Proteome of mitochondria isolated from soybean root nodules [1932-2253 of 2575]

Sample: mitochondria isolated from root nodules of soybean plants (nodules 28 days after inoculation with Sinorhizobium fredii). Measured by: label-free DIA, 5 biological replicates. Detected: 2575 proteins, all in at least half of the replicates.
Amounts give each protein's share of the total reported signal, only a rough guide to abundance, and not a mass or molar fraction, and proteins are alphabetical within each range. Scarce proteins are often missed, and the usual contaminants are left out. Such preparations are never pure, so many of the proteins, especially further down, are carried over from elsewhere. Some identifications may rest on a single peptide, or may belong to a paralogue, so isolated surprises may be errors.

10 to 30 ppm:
ABC1K3 (Protein ACTIVITY OF BC1 COMPLEX KINASE 3, chloroplastic) from Arabidopsis thaliana; ABCA1 (ABC transporter A family member 1) from Arabidopsis thaliana; ABCI17 (ABC transporter I family member 17) from Arabidopsis thaliana; ALMT9 (Aluminum-activated malate transporter 9) from Arabidopsis thaliana; ARF1 (ADP-ribosylation factor 1) from Brassica rapa; ARPN (Basic blue protein) from Arabidopsis thaliana; At1g12500 (Probable sugar phosphate/phosphate translocator At1g12500) from Arabidopsis thaliana; At1g51880 (Probable LRR receptor-like serine/threonine-protein kinase At1g51880) from Arabidopsis thaliana; At1g53430 (Probable LRR receptor-like serine/threonine-protein kinase At1g53430) from Arabidopsis thaliana; At1g62350 (Pentatricopeptide repeat-containing protein At1g62350) from Arabidopsis thaliana; At1g64760 (Glucan endo-1,3-beta-glucosidase 8) from Arabidopsis thaliana; At1g76760 (Thioredoxin Y1, chloroplastic) from Arabidopsis thaliana; At2g21390 (Coatomer subunit alpha-2) from Arabidopsis thaliana; At2g38610 (KH domain-containing protein At2g38610) from Arabidopsis thaliana; At3g04600 (Tryptophan--tRNA ligase, cytoplasmic) from Arabidopsis thaliana; At4g09670 (Uncharacterized oxidoreductase At4g09670) from Arabidopsis thaliana; At4g17280 (Cytochrome b561 and DOMON domain-containing protein At4g17280) from Arabidopsis thaliana; At4g22990 (SPX domain-containing membrane protein At4g22990) from Arabidopsis thaliana; At5g05010 (Coatomer subunit delta) from Arabidopsis thaliana; At5g43745 (Putative ion channel POLLUX-like 2) from Arabidopsis thaliana; At5g56450 (Probable ADP,ATP carrier protein At5g56450) from Arabidopsis thaliana; At5g58300 (Probable inactive receptor kinase At5g58300) from Arabidopsis thaliana; BASS4 (Probable sodium/metabolite cotransporter BASS4, chloroplastic) from Arabidopsis thaliana; BI-1 (Bax inhibitor 1) from Arabidopsis thaliana; BIG (Auxin transport protein BIG) from Arabidopsis thaliana; BPA1 (Binding partner of ACD11 1) from Arabidopsis thaliana; BRR2A (DExH-box ATP-dependent RNA helicase DExH12) from Arabidopsis thaliana; CATHB2 (Cathepsin B-like protease 2) from Arabidopsis thaliana; CBSDUF6 (DUF21 domain-containing protein At4g33700) from Arabidopsis thaliana.
CCT5 (T-complex protein 1 subunit epsilon) from Arabidopsis thaliana; CDR1 (Aspartic proteinase CDR1) from Arabidopsis thaliana; CLC-G (Putative chloride channel-like protein CLC-g) from Arabidopsis thaliana; CMDH (Malate dehydrogenase, cytoplasmic) from Medicago sativa; CML11 (Calmodulin-like protein 11) from Arabidopsis thaliana; CML20 (Probable calcium-binding protein CML20) from Arabidopsis thaliana; COAC2 (Mitochondrial carrier protein CoAc2) from Arabidopsis thaliana; CRCK3 (Calmodulin-binding receptor-like cytoplasmic kinase 3) from Arabidopsis thaliana; CRK2 (Cysteine-rich receptor-like protein kinase 2) from Arabidopsis thaliana; CURT1C (Protein CURVATURE THYLAKOID 1C, chloroplastic) from Arabidopsis thaliana; CYP72A154 (11-oxo-beta-amyrin 30-oxidase) from Glycyrrhiza uralensis; D7OMT (Isoflavone 7-O-methyltransferase) from Glycyrrhiza echinata; DJA6 (Chaperone protein dnaJ A6, chloroplastic) from Arabidopsis thaliana; F8H (Probable glucuronoxylan glucuronosyltransferase F8H) from Arabidopsis thaliana; FEN1 (Flap endonuclease 1) from Glycine max; FH20 (Formin-like protein 20) from Arabidopsis thaliana; FLA1 (Fasciclin-like arabinogalactan protein 1) from Arabidopsis thaliana; FLA7 (Fasciclin-like arabinogalactan protein 7) from Arabidopsis thaliana; FOLT1 (Folate transporter 1, chloroplastic) from Arabidopsis thaliana; FPGS2 (Folylpolyglutamate synthase) from Arabidopsis thaliana; GDCSH (Glycine cleavage system H protein, mitochondrial) from Flaveria anomala; GER2 (Putative GDP-L-fucose synthase 2) from Arabidopsis thaliana; GET3D (ATPase GET3D, chloroplastic) from Arabidopsis thaliana; GLCNAC1PUT1 (UDP-N-acetylglucosamine diphosphorylase 1) from Arabidopsis thaliana; GPT2 (Glucose-6-phosphate/phosphate translocator 2, chloroplastic) from Arabidopsis thaliana; GRF12 (14-3-3-like protein GF14 iota) from Arabidopsis thaliana; GSH1 (Glutamate--cysteine ligase, chloroplastic) from Medicago truncatula; GULLO6 (Probable L-gulonolactone oxidase 6) from Arabidopsis thaliana; HSD1 (11-beta-hydroxysteroid dehydrogenase 1A) from Arabidopsis thaliana.
HSP26-A (Probable glutathione S-transferase) from Glycine max; HSP70-16 (Heat shock 70 kDa protein 16) from Arabidopsis thaliana; LHCB5 (Chlorophyll a-b binding protein CP26, chloroplastic) from Arabidopsis thaliana; LIS (S-linalool synthase) from Clarkia breweri; LOX3.1 (Linoleate 13S-lipoxygenase 3-1, chloroplastic) from Solanum tuberosum; LPD1 (Dihydrolipoyl dehydrogenase 1, chloroplastic) from Arabidopsis thaliana; LSH10 (Protein LIGHT-DEPENDENT SHORT HYPOCOTYLS 10) from Arabidopsis thaliana; LSM6A (Sm-like protein LSM6A) from Arabidopsis thaliana; MCD1 (Protein MULTIPLE CHLOROPLAST DIVISION SITE 1) from Arabidopsis thaliana; mnmE (Probable tRNA modification GTPase MnmE) from Cyanidioschyzon merolae; MNS1 (Mannosyl-oligosaccharide 1,2-alpha-mannosidase MNS1) from Arabidopsis thaliana; NIN3 (Neutral/alkaline invertase 3, chloroplastic) from Oryza sativa; Os02g0190300 (Putative multidrug resistance protein) from Oryza sativa; Os04g0679100 (Clathrin light chain 1) from Oryza sativa; Os06g0508700 (Probable methionine--tRNA ligase) from Oryza sativa; Os11g0516000 (Long chain base biosynthesis protein 2a) from Oryza sativa; Os11g0592800 (CDK5RAP1-like protein) from Oryza sativa; P26690 (NAD(P)H-dependent 6'-deoxychalcone synthase) from Glycine max; P46276 (Fructose-1,6-bisphosphatase, cytosolic) from Solanum tuberosum; P49972 (Signal recognition particle subunit SRP54 2) from Solanum lycopersicum; P55143 (Glutaredoxin) from Ricinus communis; PATL3 (Patellin-3) from Arabidopsis thaliana; PBD1 (Proteasome subunit beta type-2-A) from Arabidopsis thaliana; PCMP-H21 (Pentatricopeptide repeat-containing protein At1g20230) from Arabidopsis thaliana; PCMP-H75 (Pentatricopeptide repeat-containing protein At2g25580) from Arabidopsis thaliana; PDAT1 (Phospholipid:diacylglycerol acyltransferase 1) from Arabidopsis thaliana; PDF1A (Peptide deformylase 1A, chloroplastic) from Oryza sativa; PER45 (Peroxidase 45) from Arabidopsis thaliana; PER51 (Peroxidase 51) from Arabidopsis thaliana.
petB (Cytochrome b6) from Glycine max; PIN1 (Auxin efflux carrier component 1) from Arabidopsis thaliana; PIRL4 (Plant intracellular Ras-group-related LRR protein 4) from Arabidopsis thaliana; PIS2 (Probable CDP-diacylglycerol--inositol 3-phosphatidyltransferase 2) from Arabidopsis thaliana; PNC1 (Cationic peroxidase 1) from Arachis hypogaea; PNSL5 (Photosynthetic NDH subunit of lumenal location 5, chloroplastic) from Arabidopsis thaliana; POT4 (Potassium transporter 4) from Arabidopsis thaliana; POT5 (Potassium transporter 5) from Arabidopsis thaliana; PRXIIB (Peroxiredoxin-2B) from Arabidopsis thaliana; PUMP3 (Mitochondrial uncoupling protein 3) from Arabidopsis thaliana; PYRP2 (5-amino-6-(5-phospho-D-ribitylamino)uracil phosphatase, chloroplastic) from Arabidopsis thaliana; Q42919 (Glucose-6-phosphate 1-dehydrogenase, cytoplasmic isoform) from Medicago sativa; Q9AYU1 (Quinone-oxidoreductase QR1, chloroplastic) from Triphysaria versicolor; RAPTOR1 (Regulatory-associated protein of TOR 1) from Arabidopsis thaliana; RBK1 (Receptor-like cytosolic serine/threonine-protein kinase RBK1) from Arabidopsis thaliana; RE (Protein RETICULATA, chloroplastic) from Arabidopsis thaliana; RPL4 (Large ribosomal subunit protein uL4c) from Arabidopsis thaliana; RPN10 (26S proteasome non-ATPase regulatory subunit 4 homolog) from Arabidopsis thaliana; RPP1C (Large ribosomal subunit protein P1y) from Arabidopsis thaliana; RRA3 (Arabinosyltransferase RRA3) from Arabidopsis thaliana; RTNLB8 (Reticulon-like protein B8) from Arabidopsis thaliana; RZF1 (E3 ubiquitin-protein ligase RZF1) from Arabidopsis thaliana; SAD2 (Importin beta-like SAD2) from Arabidopsis thaliana; SAHH (Adenosylhomocysteinase) from Lupinus luteus; SAMC1 (S-adenosylmethionine carrier 1, chloroplastic/mitochondrial) from Arabidopsis thaliana; SBEI (1,4-alpha-glucan-branching enzyme 1, chloroplastic/amyloplastic) from Pisum sativum; SCPL45 (Serine carboxypeptidase-like 45) from Arabidopsis thaliana; SDR2a (Short-chain dehydrogenase reductase 2a) from Arabidopsis thaliana; SEC10b (Exocyst complex component SEC10b) from Arabidopsis thaliana.
SEC8 (Exocyst complex component SEC8) from Arabidopsis thaliana; SFR2 (Beta-glucosidase-like SFR2, chloroplastic) from Oryza sativa; SMO1-1 (Methylsterol monooxygenase 1-1) from Arabidopsis thaliana; SNX1 (Sorting nexin 1) from Arabidopsis thaliana; SRF3 (Protein STRUBBELIG-RECEPTOR FAMILY 3) from Arabidopsis thaliana; THA8L (Protein THYLAKOID ASSEMBLY 8-like, chloroplastic) from Arabidopsis thaliana; THFS (Formate--tetrahydrofolate ligase) from Arabidopsis thaliana; UBA2C (UBP1-associated protein 2C) from Arabidopsis thaliana; V2 (Guanylate kinase 2, chloroplastic/mitochondrial) from Oryza sativa; VIPP1 (Membrane-associated protein VIPP1, chloroplastic) from Arabidopsis thaliana; ycf2 (Protein Ycf2) from Oenothera picensis; YKT61 (VAMP-like protein YKT61) from Arabidopsis thaliana; YSL6 (Probable metal-nicotianamine transporter YSL6) from Arabidopsis thaliana.

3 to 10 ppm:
AAA1 (Katanin p60 ATPase-containing subunit A1) from Arabidopsis thaliana; AAE7 (Acetate/butyrate--CoA ligase AAE7, peroxisomal) from Arabidopsis thaliana; ABCB13 (ABC transporter B family member 13) from Arabidopsis thaliana; ABCC10 (ABC transporter C family member 10) from Arabidopsis thaliana; ABCC15 (Putative ABC transporter C family member 15) from Arabidopsis thaliana; ABCG1 (ABC transporter G family member 1) from Arabidopsis thaliana; ABCG11 (ABC transporter G family member 11) from Arabidopsis thaliana; ABCG39 (ABC transporter G family member 39) from Oryza sativa; ABCI6 (ABC transporter I family member 6, chloroplastic) from Arabidopsis thaliana; ACT (Vinorine synthase) from Rauvolfia serpentina; AGP31 (Non-classical arabinogalactan protein 31) from Arabidopsis thaliana; ALY1 (THO complex subunit 4A) from Arabidopsis thaliana; AN (C-terminal binding protein AN) from Arabidopsis thaliana; ANN4 (Annexin D4) from Arabidopsis thaliana; ARF1 (ADP-ribosylation factor 1) from Salix bakko; ARI8 (Probable E3 ubiquitin-protein ligase ARI8) from Arabidopsis thaliana; ASNAP2 (Alpha-soluble NSF attachment protein 2) from Arabidopsis thaliana; At1g03100 (Pentatricopeptide repeat-containing protein At1g03100, mitochondrial) from Arabidopsis thaliana; At1g03560 (Pentatricopeptide repeat-containing protein At1g03560, mitochondrial) from Arabidopsis thaliana; At1g07550 (Probable LRR receptor-like serine/threonine-protein kinase At1g07550) from Arabidopsis thaliana; At1g08370 (mRNA-decapping enzyme-like protein) from Arabidopsis thaliana; At1g35710 (Probable leucine-rich repeat receptor-like protein kinase At1g35710) from Arabidopsis thaliana; At1g67620 (Protein Iojap-related, mitochondrial) from Arabidopsis thaliana; At2g33255 (Haloacid dehalogenase-like hydrolase domain-containing protein At2g33255) from Arabidopsis thaliana.
At2g45750 (Probable methyltransferase PMT16) from Arabidopsis thaliana; At3g01820 (Probable adenylate kinase 7, mitochondrial) from Arabidopsis thaliana; At3g06920 (Pentatricopeptide repeat-containing protein At3g06920) from Arabidopsis thaliana; At3g15720 (Probable polygalacturonase At3g15720) from Arabidopsis thaliana; At3g45310 (Thiol protease aleurain-like) from Arabidopsis thaliana; At3g47300 (SelT-like protein) from Arabidopsis thaliana; At3g50280 (Uncharacterized acetyltransferase At3g50280) from Arabidopsis thaliana; At4g37920 (Uncharacterized protein At4g37920) from Arabidopsis thaliana; At5g03345 (Membrane magnesium transporter) from Arabidopsis thaliana; At5g14170 (SWI/SNF complex component SNF12 homolog) from Arabidopsis thaliana; At5g42850 (Thioredoxin-like protein Clot) from Arabidopsis thaliana; At5g65560 (Pentatricopeptide repeat-containing protein At5g65560) from Arabidopsis thaliana; At5g66900 (Probable disease resistance protein At5g66900) from Arabidopsis thaliana; ATI1 (ATG8-interacting protein 1) from Arabidopsis thaliana; B''DELTA (Probable serine/threonine protein phosphatase 2A regulatory subunit B''delta) from Arabidopsis thaliana; BAK1 (BRASSINOSTEROID INSENSITIVE 1-associated receptor kinase 1) from Arabidopsis thaliana; BIR2 (Inactive LRR receptor-like serine/threonine-protein kinase BIR2) from Arabidopsis thaliana; BON1 (Protein BONZAI 1) from Arabidopsis thaliana; CBL3 (Calcineurin B-like protein 3) from Oryza sativa; CBSCBS2 (SNF1-related protein kinase regulatory subunit gamma-1-like) from Arabidopsis thaliana; CCMH (Cytochrome c-type biogenesis CcmH-like mitochondrial protein) from Oryza sativa; CCOMT (Caffeoyl-CoA O-methyltransferase) from Medicago sativa; CFM3A (CRM-domain containing factor CFM3A, chloroplastic/mitochondrial) from Arabidopsis thaliana; CHIT3 (Acidic endochitinase) from Vitis vinifera.
CHLI (Magnesium-chelatase subunit ChlI, chloroplastic) from Glycine max; CIPK3 (CBL-interacting serine/threonine-protein kinase 3) from Arabidopsis thaliana; CKL2 (Casein kinase 1-like protein 2) from Arabidopsis thaliana; CKL6 (Casein kinase 1-like protein 6) from Arabidopsis thaliana; CLO (110 kDa U5 small nuclear ribonucleoprotein component CLO) from Arabidopsis thaliana; CM1 (Chorismate mutase 1, chloroplastic) from Arabidopsis thaliana; CNX2 (GTP 3',8-cyclase, mitochondrial) from Arabidopsis thaliana; cobA (Uroporphyrinogen-III C-methyltransferase) from Cyanidium caldarium; CPFTSY (Cell division protein FtsY homolog, chloroplastic) from Arabidopsis thaliana; CPK24 (Calcium-dependent protein kinase 24) from Oryza sativa; CPK32 (Calcium-dependent protein kinase 32) from Arabidopsis thaliana; CPK6 (Calcium-dependent protein kinase 6) from Arabidopsis thaliana; CRK10 (Cysteine-rich receptor-like protein kinase 10) from Arabidopsis thaliana; CRL (Chromophore lyase CRL, chloroplastic) from Arabidopsis thaliana; CYP23 (Peptidyl-prolyl cis-trans isomerase CYP23) from Arabidopsis thaliana; CYP83B1 (Cytochrome P450 83B1) from Arabidopsis thaliana; DBR (2-alkenal reductase (NADP(+)-dependent)) from Nicotiana tabacum; DCL (Protein DCL, chloroplastic) from Solanum lycopersicum; DCUP (Uroporphyrinogen decarboxylase, chloroplastic) from Nicotiana tabacum; DEGP2 (Protease Do-like 2, chloroplastic) from Arabidopsis thaliana; DELTA-ADR (AP-3 complex subunit delta) from Arabidopsis thaliana; DIR2 (Dirigent protein 2) from Arabidopsis thaliana; EDR2L (Protein ENHANCED DISEASE RESISTANCE 2-like) from Arabidopsis thaliana; EHD1 (EH domain-containing protein 1) from Arabidopsis thaliana.
EMB2217 (Pentatricopeptide repeat-containing protein At1g79490, mitochondrial) from Arabidopsis thaliana; EPSIN2 (Clathrin interactor EPSIN 2) from Arabidopsis thaliana; EX1 (Protein EXECUTER 1, chloroplastic) from Arabidopsis thaliana; FAD2-2 (Omega-6 fatty acid desaturase, endoplasmic reticulum isozyme 2) from Glycine max; FTSH2 (ATP-dependent zinc metalloprotease FTSH 2, chloroplastic) from Arabidopsis thaliana; GAPC2 (Glyceraldehyde-3-phosphate dehydrogenase 2, cytosolic) from Oryza sativa; GIF3 (GRF1-interacting factor 3) from Arabidopsis thaliana; GT-3B (Trihelix transcription factor GT-3b) from Arabidopsis thaliana; HAT (Zinc finger BED domain-containing protein DAYSLEEPER) from Arabidopsis thaliana; HERK1 (Receptor-like protein kinase HERK 1) from Arabidopsis thaliana; HIDH (2-hydroxyisoflavanone dehydratase) from Glycine max; HIT4 (Protein HEAT INTOLERANT 4) from Arabidopsis thaliana; HSP70-4 (Heat shock 70 kDa protein 4) from Arabidopsis thaliana; IBI1 (Aspartate--tRNA ligase 2, cytoplasmic) from Arabidopsis thaliana; ICR3 (Interactor of constitutive active ROPs 3) from Arabidopsis thaliana; IF2CP (Translation initiation factor IF-2, chloroplastic) from Phaseolus vulgaris; IMPL1 (Phosphatase IMPL1, chloroplastic) from Arabidopsis thaliana; INT1 (Inositol transporter 1) from Arabidopsis thaliana; IPT9 (tRNA dimethylallyltransferase 9) from Arabidopsis thaliana; ISS1 (Aromatic aminotransferase ISS1) from Arabidopsis thaliana; KPNB1 (Importin subunit beta-1) from Arabidopsis thaliana; LAX2 (Auxin transporter-like protein 2) from Medicago truncatula; LOX1.3 (Seed linoleate 9S-lipoxygenase-3) from Glycine max; LOXA (Linoleate 9S-lipoxygenase 1) from Phaseolus vulgaris.
LUL4 (Probable E3 ubiquitin-protein ligase LUL4) from Arabidopsis thaliana; MAF1 (MFP1 attachment factor 1) from Solanum lycopersicum; MENB (1,4-dihydroxy-2-naphthoyl-CoA synthase, peroxisomal) from Arabidopsis thaliana; MEX1 (Maltose excess protein 1, chloroplastic) from Arabidopsis thaliana; MLO1 (MLO-like protein 1) from Arabidopsis thaliana; MOS14 (Transportin MOS14) from Arabidopsis thaliana; MTM1 (Mitochondrial carrier protein MTM1) from Arabidopsis thaliana; NAA10 (N-terminal acetyltransferase A complex catalytic subunit NAA10) from Arabidopsis thaliana; NAPRT2 (Nicotinate phosphoribosyltransferase 2) from Arabidopsis thaliana; NSP5 (Thiohydroximate-O-sulfate sulfur/sulfate-lyase (nitrile-forming) NSP5) from Arabidopsis thaliana; NTH2 (Endonuclease III homolog 2, chloroplastic) from Arabidopsis thaliana; NTMC2T6.1 (C2 domain-containing protein At1g53590) from Arabidopsis thaliana; O24361 (Proteasome subunit beta type-5) from Spinacia oleracea; OFUT1 (O-fucosyltransferase 1) from Arabidopsis thaliana; Os05g0567300 (GTPase ERA-like, chloroplastic) from Oryza sativa; P08961 (Nodulin-22) from Glycine max; P27397 (18.0 kDa class I heat shock protein) from Daucus carota; P48628 (Omega-6 fatty acid desaturase, chloroplastic) from Glycine max; P4H4 (Probable prolyl 4-hydroxylase 4) from Arabidopsis thaliana; P51820 (Bifunctional dihydrofolate reductase-thymidylate synthase) from Glycine max; P67 (Pentatricopeptide repeat-containing protein At4g16390, chloroplastic) from Arabidopsis thaliana; P85200 (26S proteasome regulatory subunit 6B homolog) from Helianthus annuus; P93788 (Remorin) from Solanum tuberosum; PAO (Pheophorbide a oxygenase, chloroplastic) from Arabidopsis thaliana.
PAO4 (Probable polyamine oxidase 4) from Arabidopsis thaliana; PARN (Poly(A)-specific ribonuclease PARN) from Arabidopsis thaliana; PAT24 (Protein S-acyltransferase 24) from Arabidopsis thaliana; PBL3 (Probable serine/threonine-protein kinase PBL3) from Arabidopsis thaliana; PCMP-E45 (Pentatricopeptide repeat-containing protein At4g38010) from Arabidopsis thaliana; PCMP-H87 (Pentatricopeptide repeat-containing protein At3g24000, mitochondrial) from Arabidopsis thaliana; PDC1 (Pyruvate decarboxylase 1) from Arabidopsis thaliana; PDH-E1 BETA (Pyruvate dehydrogenase E1 component subunit beta-2, chloroplastic) from Arabidopsis thaliana; PDIL5-1 (Protein disulfide-isomerase 5-1) from Arabidopsis thaliana; PIP2-7 (Aquaporin PIP2-7) from Arabidopsis thaliana; PIRL9 (Plant intracellular Ras-group-related LRR protein 9) from Arabidopsis thaliana; PRA1A1 (PRA1 family protein A1) from Arabidopsis thaliana; PSBQ (Oxygen-evolving enhancer protein 3, chloroplastic) from Spinacia oleracea; PSD2 (Phosphatidylserine decarboxylase proenzyme 2) from Arabidopsis thaliana; PSL4 (Glucosidase 2 subunit beta) from Arabidopsis thaliana; PTST (Protein PTST, chloroplastic) from Arabidopsis thaliana; PXM16 (Insulin-degrading enzyme-like 1, peroxisomal) from Arabidopsis thaliana; PYL4 (Abscisic acid receptor PYL4) from Arabidopsis thaliana; Q39548 (Ent-kaur-16-ene synthase, chloroplastic) from Cucurbita maxima; Q43093 (Granule-bound starch synthase 2, chloroplastic/amyloplastic) from Pisum sativum; Q945F4 (Eukaryotic translation initiation factor 5A-2) from Medicago sativa; QS (Quinolinate synthase, chloroplastic) from Arabidopsis thaliana; RAB11C (Ras-related protein Rab11C) from Lotus japonicus; RABA6B (Ras-related protein RABA6b) from Arabidopsis thaliana.
RBL19 (Rhomboid-like protein 19) from Arabidopsis thaliana; RCOM_1506700 (Probable aspartyl aminopeptidase) from Ricinus communis; RF2a (Transcription factor RF2a) from Oryza sativa; RNP1 (Heterogeneous nuclear ribonucleoprotein 1) from Arabidopsis thaliana; RPL1 (Large ribosomal subunit protein uL1c) from Arabidopsis thaliana; RPL23A (Large ribosomal subunit protein uL23) from Daucus carota; RPL30 (Large ribosomal subunit protein eL30) from Lupinus luteus; RPN6 (26S proteasome non-ATPase regulatory subunit 11 homolog) from Arabidopsis thaliana; rps17 (Small ribosomal subunit protein uS17c) from Thalassiosira pseudonana; RUS2 (Protein root UVB sensitive 2, chloroplastic) from Arabidopsis thaliana; RUS6 (Protein root UVB sensitive 6) from Arabidopsis thaliana; RZ1C (Glycine-rich RNA-binding protein RZ1C) from Arabidopsis thaliana; S6PDH (NADP-dependent D-sorbitol-6-phosphate dehydrogenase) from Malus domestica; SAMS (S-adenosylmethionine synthase) from Phaseolus lunatus; SAP130A (Spliceosome-associated protein 130 A) from Arabidopsis thaliana; SCD1 (DENN domain and WD repeat-containing protein SCD1) from Arabidopsis thaliana; SCPL50 (Serine carboxypeptidase-like 50) from Arabidopsis thaliana; SEC13B (Protein transport protein SEC13 homolog B) from Arabidopsis thaliana; SGT1A (Protein SGT1 homolog A) from Arabidopsis thaliana; SHKA (Phospho-2-dehydro-3-deoxyheptonate aldolase 1, chloroplastic) from Solanum tuberosum; SS4 (Probable starch synthase 4, chloroplastic/amyloplastic) from Arabidopsis thaliana; STC (Sugar carrier protein C) from Ricinus communis; SUFE2 (SufE-like protein 2, chloroplastic) from Arabidopsis thaliana; SUS2 (Sucrose synthase 2) from Pisum sativum.
SYP121 (Syntaxin-121) from Arabidopsis thaliana; TGD3 (Protein TRIGALACTOSYLDIACYLGLYCEROL 3, chloroplastic) from Arabidopsis thaliana; TH2 (Bifunctional TH2 protein, mitochondrial) from Arabidopsis thaliana; TIM (Triosephosphate isomerase, chloroplastic) from Arabidopsis thaliana; TS1 (Threonine synthase 1, chloroplastic) from Arabidopsis thaliana; tsf (Elongation factor Ts, chloroplastic) from Guillardia theta; U2A' (U2 small nuclear ribonucleoprotein A') from Arabidopsis thaliana; U2AF65B (Splicing factor U2af large subunit B) from Nicotiana plumbaginifolia; UBA1 (Ubiquitin-activating enzyme E1 1) from Arabidopsis thaliana; UPL3 (E3 ubiquitin-protein ligase UPL3) from Arabidopsis thaliana; UPTG1 (Probable UDP-arabinopyranose mutase 1) from Solanum tuberosum; URH2 (Probable uridine nucleosidase 2) from Arabidopsis thaliana; VAMP711 (Vesicle-associated membrane protein 711) from Arabidopsis thaliana; VAMP714 (Vesicle-associated membrane protein 714) from Arabidopsis thaliana; VATG (V-type proton ATPase subunit G) from Citrus limon; VPS11 (Vacuolar protein-sorting-associated protein 11 homolog) from Arabidopsis thaliana; VPS26A (Vacuolar protein sorting-associated protein 26A) from Arabidopsis thaliana; VTE1 (Tocopherol cyclase, chloroplastic) from Arabidopsis thaliana; WEX (3'-5' exonuclease) from Arabidopsis thaliana; XDH1 (Xanthine dehydrogenase 1) from Arabidopsis thaliana; XTH26 (Probable xyloglucan endotransglucosylase/hydrolase protein 26) from Arabidopsis thaliana; Xyl2 (Beta-xylosidase/alpha-L-arabinofuranosidase 2) from Medicago sativa; ycf45 (Uncharacterized protein ycf45) from Porphyra purpurea; YchF1 (Obg-like ATPase 1) from Arabidopsis thaliana.
ZBP14 (14 kDa zinc-binding protein) from Zea mays.